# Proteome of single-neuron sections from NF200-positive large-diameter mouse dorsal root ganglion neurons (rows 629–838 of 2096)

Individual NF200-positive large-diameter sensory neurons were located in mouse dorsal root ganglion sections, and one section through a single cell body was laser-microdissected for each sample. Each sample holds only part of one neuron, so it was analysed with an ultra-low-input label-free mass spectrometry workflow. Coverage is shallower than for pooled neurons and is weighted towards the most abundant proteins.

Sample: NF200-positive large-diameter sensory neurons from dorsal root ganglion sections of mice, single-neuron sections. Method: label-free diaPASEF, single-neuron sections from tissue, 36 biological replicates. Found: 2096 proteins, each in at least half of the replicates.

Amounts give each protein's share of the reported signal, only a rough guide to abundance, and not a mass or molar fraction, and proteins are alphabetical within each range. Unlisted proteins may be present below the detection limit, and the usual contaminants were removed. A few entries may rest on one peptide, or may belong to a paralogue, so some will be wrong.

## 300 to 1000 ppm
gene name,name
Acat2,"Acetyl-CoA acetyltransferase, cytosolic"
Acot9,"Acyl-coenzyme A thioesterase 9, mitochondrial"
Actr2,Actin-related protein 2
Ahcyl1,S-adenosylhomocysteine hydrolase-like protein 1
Ak3,"GTP:AMP phosphotransferase AK3, mitochondrial"
Ap1b1,AP-1 complex subunit beta-1
Ap1m1,AP-1 complex subunit mu-1
Ap2s1,AP-2 complex subunit sigma
Arl8a,ADP-ribosylation factor-like protein 8A
Atp6v1g1,V-type proton ATPase subunit G 1
Atxn2l,Ataxin-2-like protein
B2m,Beta-2-microglobulin
Bag3,BAG family molecular chaperone regulator 3
Bag6,Large proline-rich protein BAG6
Calu,Calumenin
Camk2d,Calcium/calmodulin-dependent protein kinase type II subunit delta
Cand1,Cullin-associated NEDD8-dissociated protein 1
Clasp1,CLIP-associating protein 1
Clta,Clathrin light chain A
Cnbp,CCHC-type zinc finger nucleic acid binding protein
Coa3,"Cytochrome c oxidase assembly factor 3 homolog, mitochondrial"
Col6a1,Collagen alpha-1(VI) chain
Col6a3,"Collagen, type VI, alpha 3"
Cox7a2,"Cytochrome c oxidase subunit 7A2, mitochondrial"
Crip2,Cysteine-rich protein 2
Csnk2a1,Casein kinase II subunit alpha
Dag1,Dystroglycan 1
Ddx1,ATP-dependent RNA helicase DDX1
Decr1,"2,4-dienoyl-CoA reductase [(3E)-enoyl-CoA-producing], mitochondrial"
Dhx9,ATP-dependent RNA helicase A
Dpy30,Protein dpy-30 homolog
Dst,Dystonin
Dync1i2,Cytoplasmic dynein 1 intermediate chain 2
Dynll2,"Dynein light chain 2, cytoplasmic"
Echs1,"Enoyl-CoA hydratase, mitochondrial"
Ehd3,EH domain-containing protein 3
Eif2s2,Eukaryotic translation initiation factor 2 subunit 2
Eif3f,Eukaryotic translation initiation factor 3 subunit F
Eif3g,Eukaryotic translation initiation factor 3 subunit G
Eif3h,Eukaryotic translation initiation factor 3 subunit H
Eif3i,Eukaryotic translation initiation factor 3 subunit I
Elob,Elongin-B
Endod1,Endonuclease domain-containing 1 protein
Epb41l3,Band 4.1-like protein 3
Erlin2,Erlin-2
Fabp4,"Fatty acid-binding protein, adipocyte"
Fam168a,Protein FAM168A
Fmr1,Fragile X messenger ribonucleoprotein 1
Fth1,Ferritin heavy chain
Gm5478,Predicted pseudogene 5478
Gpd1,"Glycerol-3-phosphate dehydrogenase [NAD(+)], cytoplasmic"
Grb2,Growth factor receptor-bound protein 2
Gripap1,GRIP1-associated protein 1
H1-2,Histone H1.2
Hnrnpab,Heterogeneous nuclear ribonucleoprotein A/B
Hnrnpd,Heterogeneous nuclear ribonucleoprotein D0
Hprt1,Hypoxanthine-guanine phosphoribosyltransferase
Hsd17b4,Peroxisomal multifunctional enzyme type 2
Hspa4l,Heat shock 70 kDa protein 4L
Hspg2,Basement membrane-specific heparan sulfate proteoglycan core protein
Hsph1,Heat shock protein 105 kDa
Jup,Junction plakoglobin
Kars1,Lysine--tRNA ligase
Kcnab2,Voltage-gated potassium channel subunit beta-2
Khsrp,Far upstream element-binding protein 2
Kif1a,Kinesin-like protein KIF1A
Lnpep,Leucyl-cystinyl aminopeptidase
Lrg1,Leucine-rich HEV glycoprotein
Map7d2,MAP7 domain-containing protein 2
Mesd,LRP chaperone MESD
Mtch1,Mitochondrial carrier homolog 1
Myl12b,Myosin regulatory light chain 12B
Myo5a,Unconventional myosin-Va
Napa,Alpha-soluble NSF attachment protein
Ndrg1,Protein NDRG1
Ndufa13,NADH dehydrogenase [ubiquinone] 1 alpha subcomplex subunit 13
Ndufa9,"NADH dehydrogenase [ubiquinone] 1 alpha subcomplex subunit 9, mitochondrial"
Ndufb10,NADH dehydrogenase [ubiquinone] 1 beta subcomplex subunit 10
Ndufb2,"NADH dehydrogenase [ubiquinone] 1 beta subcomplex subunit 2, mitochondrial"
Ndufs2,"NADH dehydrogenase [ubiquinone] iron-sulfur protein 2, mitochondrial"
Ndufv3,"NADH dehydrogenase [ubiquinone] flavoprotein 3, mitochondrial"
Nherf1,Na(+)/H(+) exchange regulatory cofactor NHE-RF1
Nid1,Nidogen-1
Nptn,Neuroplastin
Nudc,Nuclear migration protein nudC
Ociad1,OCIA domain-containing protein 1
Palld,Palladin
Pcbp2,Poly(rC)-binding protein 2
Pcyox1,Prenylcysteine oxidase 1
Pdhx,"Pyruvate dehydrogenase protein X component, mitochondrial"
Pfkm,"ATP-dependent 6-phosphofructokinase, muscle type"
Pgm1,Phosphoglucomutase-1
Pgp,Glycerol-3-phosphate phosphatase
Pgrmc1,Membrane-associated progesterone receptor component 1
Poglut1,Protein O-glucosyltransferase 1
Ppp3ca,Protein phosphatase 3 catalytic subunit alpha
Prkra,Interferon-inducible double-stranded RNA-dependent protein kinase activator A
Prune2,Protein prune homolog 2
Psma6,Proteasome subunit alpha type-6
Psma7,Proteasome subunit alpha type-7
Psmb2,Proteasome subunit beta type-2
Psmc2,26S proteasome regulatory subunit 7
Psmd5,26S proteasome non-ATPase regulatory subunit 5
Psmd6,26S proteasome non-ATPase regulatory subunit 6
Purb,Transcriptional regulator protein Pur-beta
Rab11fip5,Rab11 family-interacting protein 5
Rap1gds1,Rap1 GTPase-GDP dissociation stimulator 1
Rbm14,RNA-binding protein 14
Rbm39,RNA-binding protein 39
Rbms1,"RNA-binding motif, single-stranded-interacting protein 1"
Rida,2-iminobutanoate/2-iminopropanoate deaminase
Rpl32,Large ribosomal subunit protein eL32
Rps17,Small ribosomal subunit protein eS17
Rps29,Small ribosomal subunit protein uS14
S100a13,Protein S100-A13
Sars1,"Serine--tRNA ligase, cytoplasmic"
Scrn1,Secernin-1
Sec31a,Protein transport protein Sec31A
Slc25a11,Mitochondrial 2-oxoglutarate/malate carrier protein
Sod2,"Superoxide dismutase [Mn], mitochondrial"
Srp68,Signal recognition particle subunit SRP68
Ssr1,Translocon-associated protein subunit alpha
St13,Hsc70-interacting protein
Stat3,Signal transducer and activator of transcription 3
Stk39,STE20/SPS1-related proline-alanine-rich protein kinase
Stt3a,Dolichyl-diphosphooligosaccharide--protein glycosyltransferase subunit STT3A
Suclg1,"Succinate--CoA ligase [ADP/GDP-forming] subunit alpha, mitochondrial"
Sugt1,Protein SGT1 homolog
Synj1,Synaptojanin-1
Synm,Synemin
Tial1,Nucleolysin TIAR
Tmco1,Calcium load-activated calcium channel
Tmed4,Transmembrane emp24 domain-containing protein 4
Tmed7,Transmembrane p24 trafficking protein 7
Tmx4,Thioredoxin-related transmembrane protein 4
Tomm20,Mitochondrial import receptor subunit TOM20 homolog
Tomm34,Mitochondrial import receptor subunit TOM34
Trim28,Transcription intermediary factor 1-beta
Ttc1,Tetratricopeptide repeat protein 1
Txnl1,Thioredoxin-like protein 1
Ubap2l,Ubiquitin-associated protein 2-like
Ube2d3,Ubiquitin-conjugating enzyme E2 D3
Ube2v2,Ubiquitin-conjugating enzyme E2 variant 2
Ugp2,UTP--glucose-1-phosphate uridylyltransferase
Uqcrb,Cytochrome b-c1 complex subunit 7
Vti1b,Vesicle transport through interaction with t-SNAREs homolog 1B
Wars1,"Tryptophan--tRNA ligase, cytoplasmic"
Wdr33,pre-mRNA 3' end processing protein WDR33
Zdhhc17,Palmitoyltransferase ZDHHC17
Zfp37,Zinc finger protein 37

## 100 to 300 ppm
gene name,name
Abcf1,ATP-binding cassette sub-family F member 1
Acot13,Acyl-coenzyme A thioesterase 13
Acsbg1,Long-chain-fatty-acid--CoA ligase ACSBG1
Afg3l2,Mitochondrial inner membrane m-AAA protease component AFG3L2
Arcn1,Coatomer subunit delta
Atp1a3,Sodium/potassium-transporting ATPase subunit alpha-3
Atp2b1,Plasma membrane calcium-transporting ATPase 1
Atxn2,Ataxin-2
Bcap31,B-cell receptor-associated protein 31
Bri3bp,BRI3-binding protein
Cdv3,Protein CDV3
Chchd6,MICOS complex subunit Mic25
Coro1b,Coronin-1B
Dclk1,Serine/threonine-protein kinase DCLK1
Dhcr7,7-dehydrocholesterol reductase
Dpysl4,Dihydropyrimidinase-related protein 4
Eif3k,Eukaryotic translation initiation factor 3 subunit K
Emc1,ER membrane protein complex subunit 1
Epb41l2,Band 4.1-like protein 2
Fdps,Farnesyl pyrophosphate synthase
Fgf1,Fibroblast growth factor 1
Ggt7,Glutathione hydrolase 7
Ghitm,Growth hormone-inducible transmembrane protein
Hacd3,Very-long-chain (3R)-3-hydroxyacyl-CoA dehydratase 3
Hgs,Hepatocyte growth factor-regulated tyrosine kinase substrate
Hnrnpc,Heterogeneous nuclear ribonucleoproteins C1/C2
Hnrnpf,Heterogeneous nuclear ribonucleoprotein F
Hnrnpul2,Heterogeneous nuclear ribonucleoprotein U-like protein 2
Iars2,"Isoleucine--tRNA ligase, mitochondrial"
Ivd,"Isovaleryl-CoA dehydrogenase, mitochondrial"
Klc1,Kinesin light chain 1
Lancl1,Glutathione S-transferase LANCL1
Lman2,Vesicular integral-membrane protein VIP36
Map4,Microtubule-associated protein 4
Naa15,"N-alpha-acetyltransferase 15, NatA auxiliary subunit"
Ndufa10,"NADH dehydrogenase [ubiquinone] 1 alpha subcomplex subunit 10, mitochondrial"
Ndufa12,NADH dehydrogenase [ubiquinone] 1 alpha subcomplex subunit 12
Ndufb3,NADH dehydrogenase [ubiquinone] 1 beta subcomplex subunit 3
Nipsnap2,Protein NipSnap homolog 2
Pacsin2,Protein kinase C and casein kinase substrate in neurons protein 2
Pck2,"Phosphoenolpyruvate carboxykinase [GTP], mitochondrial"
Preb,Guanine nucleotide-exchange factor SEC12
Prepl,Prolyl endopeptidase-like
Prkar1a,cAMP-dependent protein kinase type I-alpha regulatory subunit
Psmd2,26S proteasome non-ATPase regulatory subunit 2
Ptbp2,Polypyrimidine tract-binding protein 2
Ptms,Parathymosin
Purg,Purine-rich element-binding protein gamma
Rab33b,Ras-related protein Rab-33B
Raly,RNA-binding protein Raly
Rnh1,Ribonuclease inhibitor
Sar1a,Small COPII coat GTPase SAR1A
Set,Protein SET
Slc27a4,Long-chain fatty acid transport protein 4
Snrnp70,U1 small nuclear ribonucleoprotein 70 kDa
Strap,Serine-threonine kinase receptor-associated protein
Thrap3,Thyroid hormone receptor-associated protein 3
Tmprss6,Transmembrane protease serine 6
Vps35,Vacuolar protein sorting-associated protein 35
Ythdf3,YTH domain-containing family protein 3